**26S proteasome regulatory subunit p55, putative (PF3D7_1017900), Plasmodium falciparum**

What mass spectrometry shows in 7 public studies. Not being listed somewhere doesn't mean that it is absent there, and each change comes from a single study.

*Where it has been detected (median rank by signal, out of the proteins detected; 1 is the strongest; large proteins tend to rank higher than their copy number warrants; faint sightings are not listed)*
  cultured cells | #560 of 3500 (3 studies, 270 to 610)
  gametocytes | #630 of 4300 (1 study)
  stage V gametocytes | #480 of 2300 (1 study)
  asexual blood stage (Plasmodium falciparum with Homo sapiens) | #980 of 5900 (1 study)
  cultured cells (Plasmodium falciparum with Homo sapiens) | #960 of 2500 (1 study)

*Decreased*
  Plasmodium falciparum parasites in cultured human red blood cells, whole cell lysate; GID1 knockout vs wild type: 1.7x (n=5)
  Plasmodium falciparum parasites in cultured human red blood cells, whole cell lysate; GID2 knockout vs wild type: 2.1x (n=5)

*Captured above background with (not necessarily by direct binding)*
  streptavidin pull-downs from schizont-stage Plasmodium falciparum NF54 parasites cultured in human erythrocytes; PfSAMS-GFP-BirA pull-down vs wild-type NF54 control pull-down: 3.2x (n=3)